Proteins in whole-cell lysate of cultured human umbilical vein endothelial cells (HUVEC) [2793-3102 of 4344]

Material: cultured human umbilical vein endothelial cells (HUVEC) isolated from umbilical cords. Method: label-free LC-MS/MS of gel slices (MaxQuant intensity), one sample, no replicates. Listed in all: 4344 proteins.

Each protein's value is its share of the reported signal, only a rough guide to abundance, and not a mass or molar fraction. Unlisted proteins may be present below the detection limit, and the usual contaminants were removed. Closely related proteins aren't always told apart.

- Activity-dependent neuroprotector homeobox protein (ADNP)  13 ppm
- Signal transducer and activator of transcription 2 (STAT2)  13 ppm
- Protein O-GlcNAcase (OGA)  13 ppm
- Active breakpoint cluster region-related protein (ABR)  13 ppm
- Ribonucleoside-diphosphate reductase subunit M2 B (RRM2B)  13 ppm
- Vesicle transport protein SEC20 (BNIP1)  13 ppm
- Dolichyl-diphosphooligosaccharide--protein glycosyltransferase subunit KCP2 (KRTCAP2)  13 ppm
- Myeloid differentiation primary response protein MyD88 (MYD88)  13 ppm
- U3 small nucleolar RNA-associated protein 15 homolog (UTP15)  13 ppm
- Myc target protein 1 (MYCT1)  13 ppm
- COMM domain-containing protein 4 (COMMD4)  13 ppm
- Ribosome biogenesis protein NOP53 (NOP53)  13 ppm
- La-related protein 4 (LARP4)  13 ppm
- WD repeat-containing protein 3 (WDR3)  13 ppm
- H/ACA ribonucleoprotein complex subunit 1 (GAR1)  13 ppm
- Inhibitor of nuclear factor kappa-B kinase subunit alpha (CHUK)  13 ppm
- Exportin-4 (XPO4)  13 ppm
- Cleavage and polyadenylation specificity factor subunit 2 (CPSF2)  13 ppm
- Anillin (ANLN)  13 ppm
- Ribulose-phosphate 3-epimerase (RPE)  13 ppm
- Exosome complex component RRP43 (EXOSC8)  13 ppm
- Cysteine desulfurase (NFS1)  13 ppm
- Protein NipSnap homolog 1 (NIPSNAP1)  13 ppm
- E3 ubiquitin-protein ligase TRIM21 (TRIM21)  13 ppm
- LIM zinc-binding domain-containing protein (E5RGS7)  13 ppm
- Heme oxygenase 1 (HMOX1)  13 ppm
- Deaminated glutathione amidase (NIT1)  13 ppm
- Kanadaptin (SLC4A1AP)  13 ppm
- Adenosine deaminase (ADA)  13 ppm
- Large ribosomal subunit protein mL50 (MRPL50)  13 ppm
- Nuclear cap-binding protein subunit 2 (NCBP2)  13 ppm
- Opioid growth factor receptor (OGFR)  13 ppm
- Ubiquitin conjugation factor E4 A (UBE4A)  13 ppm
- GTPase NRas (NRAS)  13 ppm
- Interleukin-6 receptor subunit beta (IL6ST)  13 ppm
- Delta-aminolevulinic acid dehydratase (ALAD)  13 ppm
- Small ribosomal subunit protein uS9m (MRPS9)  13 ppm
- Interstitial collagenase (MMP1)  13 ppm
- A-kinase anchor protein 9 (AKAP9)  12 ppm
- Nuclear factor 1 C-type (NFIC)  12 ppm
- PTB domain-containing engulfment adapter protein 1 (GULP1)  12 ppm
- Dedicator of cytokinesis protein 1 (DOCK1)  12 ppm
- Protein FAM177A1 (FAM177A1)  12 ppm
- Proteasomal ubiquitin receptor ADRM1 (ADRM1)  12 ppm
- Retinal dehydrogenase 2 (ALDH1A2)  12 ppm
- Peptidyl-prolyl cis-trans isomerase NIMA-interacting 4 (PIN4)  12 ppm
- Exosome complex component RRP40 (EXOSC3)  12 ppm
- SAFB-like transcription modulator (SLTM)  12 ppm
- NADH dehydrogenase [ubiquinone] 1 alpha subcomplex assembly factor 4 (NDUFAF4)  12 ppm
- CD99 antigen (CD99)  12 ppm
- Alanine--tRNA ligase, mitochondrial (AARS2)  12 ppm
- Myomegalin (PDE4DIP)  12 ppm
- Calcium-regulated heat-stable protein 1 (CARHSP1)  12 ppm
- Oxysterol-binding protein-related protein 11 (OSBPL11)  12 ppm
- Antigen peptide transporter 1 (TAP1)  12 ppm
- Uridine-cytidine kinase 2 (UCK2)  12 ppm
- Vacuolar protein sorting-associated protein 51 homolog (VPS51)  12 ppm
- Transcriptional repressor protein YY1 (YY1/YY2)  12 ppm
- Interferon regulatory factor 6 (IRF6)  12 ppm
- Replication factor C subunit 2 (RFC2)  12 ppm
- Large ribosomal subunit protein uL2m (MRPL2)  12 ppm
- Endoplasmic reticulum mannosyl-oligosaccharide 1,2-alpha-mannosidase (MAN1B1)  12 ppm
- MOB kinase activator 2 (MOB2)  12 ppm
- Pre-mRNA-splicing factor RBM22 (RBM22)  12 ppm
- Four and a half LIM domains protein 3 (FHL3)  12 ppm
- Vacuolar protein sorting-associated protein 53 homolog (VPS53)  12 ppm
- E3 ubiquitin-protein ligase Itchy homolog (ITCH)  12 ppm
- Ribosomal RNA-processing protein 8 (RRP8)  12 ppm
- Transformer-2 protein homolog alpha (TRA2A)  12 ppm
- ATP-dependent RNA helicase DDX54 (DDX54)  12 ppm
- PHD finger protein 6 (PHF6)  12 ppm
- Protein YIPF4 (YIPF4)  12 ppm
- WD repeat-containing protein 36 (WDR36)  12 ppm
- Transmembrane emp24 domain-containing protein 3 (TMED3)  12 ppm
- Immediate early response 3-interacting protein 1 (IER3IP1)  12 ppm
- Tumor necrosis factor receptor type 1-associated DEATH domain protein (TRADD)  12 ppm
- Selenocysteine-specific elongation factor (EEFSEC)  12 ppm
- WW domain-binding protein 11 (WBP11)  12 ppm
- Afadin (AFDN)  12 ppm
- SCY1-like protein 2 (SCYL2)  12 ppm
- Ribosome biogenesis protein NSA2 homolog (NSA2)  12 ppm
- Coagulation factor IX (F9)  12 ppm
- Tyrosine-protein kinase BAZ1B (BAZ1B)  12 ppm
- Ragulator complex protein LAMTOR5 (LAMTOR5)  12 ppm
- E3 ubiquitin-protein ligase LRSAM1 (LRSAM1)  12 ppm
- Kallistatin (SERPINA4)  12 ppm
- Serine/threonine-protein phosphatase 4 regulatory subunit 3A (PPP4R3A)  12 ppm
- Protein mono-ADP-ribosyltransferase PARP14 (PARP14)  12 ppm
- Ketosamine-3-kinase (FN3KRP)  12 ppm
- Cell division cycle protein 23 homolog (CDC23)  12 ppm
- Adenylate kinase isoenzyme 6 (AK6)  12 ppm
- Arf-GAP with coiled-coil, ANK repeat and PH domain-containing protein 2 (ACAP2)  12 ppm
- Hexokinase-2 (HK2)  12 ppm
- Autophagy protein 5 (ATG5)  12 ppm
- Plexin-A2 (PLXNA2)  12 ppm
- Vacuolar protein sorting-associated protein 11 homolog (VPS11)  12 ppm
- Fumarylacetoacetase (FAH)  12 ppm
- Paraneoplastic antigen Ma2 (PNMA2)  12 ppm
- NHL repeat-containing protein 2 (NHLRC2)  12 ppm
- VIP36-like protein (LMAN2L)  12 ppm
- Transmembrane protein 87B (TMEM87B)  12 ppm
- PRA1 family protein 2 (PRAF2)  12 ppm
- Small ribosomal subunit protein mS34 (MRPS34)  12 ppm
- Transcriptional regulator QRICH1 (QRICH1)  12 ppm
- Beta-Ala-His dipeptidase (CNDP1)  12 ppm
- Hydroxymethylglutaryl-CoA synthase, cytoplasmic (HMGCS1)  12 ppm
- Peripheral plasma membrane protein CASK (CASK)  12 ppm
- DNA ligase 3 (LIG3)  12 ppm
- Intermembrane lipid transfer protein VPS13C (VPS13C)  12 ppm
- Prostaglandin E synthase 2 (PTGES2)  12 ppm
- Translation machinery-associated protein 16 (TMA16)  12 ppm
- Transformer-2 protein homolog beta (TRA2B)  12 ppm
- Small ribosomal subunit protein mS29 (DAP3)  12 ppm
- Alpha-(1,6)-fucosyltransferase (FUT8)  12 ppm
- E3 ubiquitin-protein ligase makorin-2 (MKRN2)  12 ppm
- SPATS2-like protein (SPATS2L)  12 ppm
- Ran-binding protein 6 (RANBP6)  12 ppm
- NudC domain-containing protein 3 (NUDCD3)  12 ppm
- Abl interactor 1 (ABI1)  12 ppm
- DNA polymerase epsilon subunit 3 (POLE3)  12 ppm
- Alpha-endosulfine (ENSA)  12 ppm
- Lymphokine-activated killer T-cell-originated protein kinase (PBK)  12 ppm
- N-myc-interactor (NMI)  12 ppm
- NADH dehydrogenase [ubiquinone] 1 beta subcomplex subunit 8, mitochondrial (NDUFB8)  12 ppm
- Alpha-actinin-2 (ACTN2)  11 ppm
- Adipose-secreted signaling protein (ADISSP)  11 ppm
- Cyclin-dependent kinase 5 (CDK5)  11 ppm
- Transmembrane emp24 domain-containing protein 4 (TMED4)  11 ppm
- Poly(A) polymerase alpha (PAPOLA/PAPOLG)  11 ppm
- Crk-like protein (CRKL)  11 ppm
- NADP-dependent malic enzyme (ME1)  11 ppm
- Acylphosphatase-1 (ACYP1)  11 ppm
- Phosphatidylinositol 5-phosphate 4-kinase type-2 gamma (PIP4K2C)  11 ppm
- Bifunctional UDP-N-acetylglucosamine 2-epimerase/N-acetylmannosamine kinase (GNE)  11 ppm
- Delta-1-pyrroline-5-carboxylate dehydrogenase, mitochondrial (ALDH4A1)  11 ppm
- Glutathione S-transferase theta-1 (GSTT1)  11 ppm
- TPD52  11 ppm
- Nucleotide exchange factor SIL1 (SIL1)  11 ppm
- PSME3-interacting protein (PSME3IP1)  11 ppm
- Elongator complex protein 3 (ELP3)  11 ppm
- SUN domain-containing protein 1 (SUN1)  11 ppm
- Tudor domain-containing protein 7 (TDRD7)  11 ppm
- Lysophosphatidylserine lipase ABHD12 (ABHD12)  11 ppm
- Transcription and mRNA export factor ENY2 (ENY2)  11 ppm
- Structural maintenance of chromosomes flexible hinge domain-containing protein 1 (SMCHD1)  11 ppm
- RNA polymerase-associated protein RTF1 homolog (RTF1)  11 ppm
- Hsp70-binding protein 1 (HSPBP1)  11 ppm
- Cytotoxic granule associated RNA binding protein TIA1 (TIA1)  11 ppm
- U6 snRNA-associated Sm-like protein LSm3 (LSM3)  11 ppm
- Thymosin beta-4 (TMSB4X)  11 ppm
- DCN1-like protein 5 (DCUN1D5)  11 ppm
- Rab5 GDP/GTP exchange factor (RABGEF1)  11 ppm
- Receptor-interacting serine/threonine-protein kinase 2 (RIPK2)  11 ppm
- Serine/threonine-protein phosphatase 2A 56 kDa regulatory subunit gamma isoform (PPP2R5C)  11 ppm
- Beta-1,4-galactosyltransferase 5 (B4GALT5)  11 ppm
- Large ribosomal subunit protein mL63 (MRPL57)  11 ppm
- Mitochondrial intermembrane space import and assembly protein 40 (CHCHD4)  11 ppm
- Nucleolar protein 16 (NOP16)  11 ppm
- ER membrane protein complex subunit 4 (EMC4)  11 ppm
- Collagen alpha-1(III) chain (COL3A1)  11 ppm
- Iron-sulfur cluster assembly enzyme ISCU (ISCU)  11 ppm
- E3 ubiquitin-protein ligase RNF114 (RNF114)  11 ppm
- Ephrin type-B receptor 4 (EPHB4)  11 ppm
- C-Maf-inducing protein (CMIP)  11 ppm
- Acyl carrier protein, mitochondrial (NDUFAB1)  11 ppm
- Ras GTPase-activating protein 1 (RASA1)  11 ppm
- Vacuolar protein sorting-associated protein 26B (VPS26B)  11 ppm
- Serine/arginine-rich splicing factor 11 (SRSF11)  11 ppm
- Atlastin-2 (ATL2)  11 ppm
- Conserved oligomeric Golgi complex subunit 3 (COG3)  11 ppm
- D-aminoacyl-tRNA deacylase 1 (DTD1)  11 ppm
- U5 small nuclear ribonucleoprotein TSSC4 (TSSC4)  11 ppm
- Mortality factor 4-like protein 2 (MORF4L2)  11 ppm
- Gem-associated protein 4 (GEMIN4)  11 ppm
- Cell division cycle protein 27 homolog (CDC27)  11 ppm
- Rho-related GTP-binding protein RhoE (RND3)  11 ppm
- Migration and invasion enhancer 1 (MIEN1)  11 ppm
- E3 ubiquitin-protein ligase BRE1B (RNF40)  11 ppm
- Lysine-specific histone demethylase 1A (KDM1A)  11 ppm
- Brefeldin A-inhibited guanine nucleotide-exchange protein 1 (ARFGEF1)  11 ppm
- Coiled-coil domain-containing protein 6 (CCDC6)  11 ppm
- Lysine-specific demethylase 3B (KDM3B)  11 ppm
- Phosphatidylinositol-3,5-bisphosphate 3-phosphatase MTMR2 (MTMR2)  11 ppm
- Alpha-ketoglutarate dehydrogenase component 4 (KGD4)  11 ppm
- Protein LZIC (LZIC)  11 ppm
- Ras-related protein Rab-4A (RAB4A)  11 ppm
- Nuclear cap-binding protein subunit 3 (NCBP3)  11 ppm
- Zinc finger protein 638 (ZNF638)  11 ppm
- Probable aminopeptidase NPEPL1 (NPEPL1)  11 ppm
- Kinase suppressor of Ras 1 (KSR1)  11 ppm
- Glycogen debranching enzyme (AGL)  11 ppm
- Small ribosomal subunit protein bS6m (MRPS6)  11 ppm
- Cytosolic iron-sulfur assembly component 2B (CIAO2B)  11 ppm
- TOX high mobility group box family member 4 (TOX4/TOX/TOX3)  11 ppm
- Ubiquitin-associated and SH3 domain-containing protein B (UBASH3B)  11 ppm
- Sphingosine-1-phosphate lyase 1 (SGPL1)  11 ppm
- Protein canopy homolog 3 (CNPY3)  11 ppm
- H/ACA ribonucleoprotein complex subunit 3 (NOP10)  11 ppm
- Mitochondrial carrier homolog 1 (MTCH1)  11 ppm
- Dihydroxyacetone phosphate acyltransferase (GNPAT)  11 ppm
- High mobility group protein HMGI-C (HMGA2)  11 ppm
- Caveolin-2 (CAV2)  11 ppm
- Phosphatidylinositol-glycan-specific phospholipase D (GPLD1)  11 ppm
- NADH dehydrogenase [ubiquinone] 1 beta subcomplex subunit 7 (NDUFB7)  11 ppm
- Ras-interacting protein 1 (RASIP1)  11 ppm
- Protein S100-A11 (S100A11)  11 ppm
- Cadherin-11 (CDH11)  11 ppm
- Calcium/calmodulin-dependent protein kinase type II subunit gamma (CAMK2G)  11 ppm
- Small ribosomal subunit protein uS17m (MRPS17)  11 ppm
- Nucleolar GTP-binding protein 2 (GNL2)  11 ppm
- Trans-3-hydroxy-L-proline dehydratase (L3HYPDH)  11 ppm
- Liprin-alpha-1 (PPFIA1)  11 ppm
- Microtubule-associated protein RP/EB family member 3 (MAPRE3)  11 ppm
- RNA helicase aquarius (AQR)  11 ppm
- Angiopoietin-related protein 4 (ANGPTL4)  11 ppm
- AP-1 complex subunit sigma-1A (AP1S1)  11 ppm
- Nucleolar protein 10 (NOL10)  11 ppm
- Nucleolar complex protein 4 homolog (NOC4L)  11 ppm
- Inositol-3-phosphate synthase 1 (ISYNA1)  11 ppm
- Ubiquitin-fold modifier-conjugating enzyme 1 (UFC1)  11 ppm
- D-3-phosphoglycerate dehydrogenase (PHGDH)  11 ppm
- ER degradation-enhancing alpha-mannosidase-like protein 3 (EDEM3)  11 ppm
- SWI/SNF-related matrix-associated actin-dependent regulator of chromatin subfamily A member 1 (SMARCA1)  11 ppm
- Methionine-R-sulfoxide reductase B3 (MSRB3)  11 ppm
- Pterin-4-alpha-carbinolamine dehydratase (PCBD1)  11 ppm
- Serine/threonine-protein kinase D2 (PRKD2)  11 ppm
- Cyclin-dependent kinase 2 (CDK2)  11 ppm
- Cordon-bleu protein-like 1 (COBLL1)  11 ppm
- Pre-mRNA-splicing factor SYF1 (XAB2)  11 ppm
- Sulfiredoxin-1 (SRXN1)  11 ppm
- Glycolipid transfer protein (GLTP)  10 ppm
- NADH dehydrogenase [ubiquinone] 1 alpha subcomplex subunit 3 (NDUFA3)  10 ppm
- Caspase recruitment domain-containing protein 11 (CARD11)  10 ppm
- Serine palmitoyltransferase 2 (SPTLC2)  10 ppm
- Cyclin-dependent kinase inhibitor 1 (CDKN1A)  10 ppm
- Acetyl-coenzyme A transporter 1 (SLC33A1)  10 ppm
- Conserved oligomeric Golgi complex subunit 6 (COG6)  10 ppm
- Ras-related protein Rap-2c (RAP2C)  10 ppm
- Transcription initiation factor IIB (GTF2B)  10 ppm
- Cyclin-K (CCNK)  10 ppm
- von Willebrand factor A domain-containing protein 5A (VWA5A)  10 ppm
- Large ribosomal subunit protein mL41 (MRPL41)  10 ppm
- Immunoglobulin heavy constant delta (IGHD)  10 ppm
- Syntaxin-4 (STX4)  10 ppm
- Small ribosomal subunit protein bS16m (MRPS16)  10 ppm
- Prenylated Rab acceptor protein 1 (RABAC1)  10 ppm
- RNA-binding protein 15 (RBM15)  10 ppm
- NADH dehydrogenase [ubiquinone] iron-sulfur protein 5 (NDUFS5)  10 ppm
- Zinc finger protein 185 (ZNF185)  10 ppm
- Condensin complex subunit 3 (NCAPG)  10 ppm
- Pre-mRNA 3'-end-processing factor FIP1 (FIP1L1)  10 ppm
- Exosome complex component RRP45 (EXOSC9)  10 ppm
- Leucine-rich repeat-containing protein 57 (LRRC57)  10 ppm
- Regulation of nuclear pre-mRNA domain-containing protein 1B (RPRD1B)  10 ppm
- NF-kappa-B essential modulator (IKBKG)  10 ppm
- Vacuolar ATPase assembly integral membrane protein VMA21 (VMA21)  10 ppm
- Thioredoxin reductase-like selenoprotein T (SELENOT)  10 ppm
- Junctional adhesion molecule C (JAM3)  10 ppm
- Thymidylate synthase (TYMS)  10 ppm
- Small ribosomal subunit protein mS35 (MRPS35)  10 ppm
- Protein YIPF5 (YIPF5)  10 ppm
- Patatin-like phospholipase domain-containing protein 6 (PNPLA6)  10 ppm
- Dimethyladenosine transferase (DIMT1)  10 ppm
- Ubiquitin-conjugating enzyme E2 variant 3 (UEVLD)  10 ppm
- Anoctamin-10 (ANO10)  10 ppm
- Importin-8 (IPO8)  10 ppm
- Syntaxin-2 (STX2)  10 ppm
- Protein phosphatase inhibitor 2 family member B (PPP1R2B/PPP1R2)  10 ppm
- Coiled-coil domain-containing protein 134 (CCDC134)  10 ppm
- Fibroblast growth factor 2 (FGF2)  10 ppm
- Angio-associated migratory cell protein (AAMP)  10 ppm
- Mitochondrial import inner membrane translocase subunit Tim29 (TIMM29)  9.9 ppm
- Lumican (LUM)  9.9 ppm
- Intraflagellar transport protein 25 homolog (IFT25)  9.9 ppm
- Trafficking protein particle complex subunit 11 (TRAPPC11)  9.9 ppm
- RB1-inducible coiled-coil protein 1 (RB1CC1)  9.9 ppm
- Tripartite motif-containing protein 3 (TRIM3/TRIM2)  9.9 ppm
- MAP/microtubule affinity-regulating kinase 3 (MARK3)  9.9 ppm
- Chromosome-associated kinesin KIF4A (KIF4A/KIF4B)  9.8 ppm
- THO complex subunit 5 (THOC5)  9.8 ppm
- DnaJ homolog subfamily C member 2 (DNAJC2)  9.8 ppm
- Negative elongation factor B (NELFB)  9.8 ppm
- Stromal cell-derived factor 2 (SDF2)  9.8 ppm
- Protein PRRC2B (PRRC2B)  9.8 ppm
- Apoptosis-associated speck-like protein containing a CARD (PYCARD)  9.8 ppm
- Large ribosomal subunit protein uL23m (MRPL23)  9.8 ppm
- Serine racemase (SRR)  9.8 ppm
- Ganglioside GM2 activator (GM2A)  9.7 ppm
- Bis(monoacylglycero)phosphate synthase CLN5 (CLN5)  9.7 ppm
- Glycogenin-1 (GYG1)  9.7 ppm
- Probable ATP-dependent RNA helicase DDX56 (DDX56)  9.7 ppm
- Protein IWS1 homolog (IWS1)  9.7 ppm
- COMM domain-containing protein 3 (COMMD3)  9.6 ppm
- Cytochrome c oxidase subunit 6B1 (COX6B1)  9.6 ppm
- Argininosuccinate synthase (ASS1)  9.6 ppm
- Na(+)/H(+) exchange regulatory cofactor NHE-RF1 (NHERF1)  9.6 ppm
- Tubulin-specific chaperone C (TBCC)  9.6 ppm
- FAST kinase domain-containing protein 2, mitochondrial (FASTKD2)  9.6 ppm
- dCTP pyrophosphatase 1 (DCTPP1)  9.6 ppm
- 3-phosphoinositide-dependent protein kinase 1 (PDPK1)  9.6 ppm
- Transportin-2 (TNPO2)  9.6 ppm
- Protein SDA1 homolog (SDAD1)  9.5 ppm
- Programmed cell death 1 ligand 1 (CD274)  9.5 ppm
- Importin subunit alpha-5 (KPNA1)  9.5 ppm
- 60S ribosomal export protein NMD3 (NMD3)  9.5 ppm
- E3 ubiquitin-protein ligase RING1 (RING1)  9.5 ppm
- ADP-ribosylation factor-like protein 2-binding protein (ARL2BP)  9.5 ppm
- Gem-associated protein 6 (GEMIN6)  9.5 ppm
- mRNA cap guanine-N(7) methyltransferase (RNMT)  9.5 ppm
- Lys-63-specific deubiquitinase BRCC36 (BRCC3)  9.5 ppm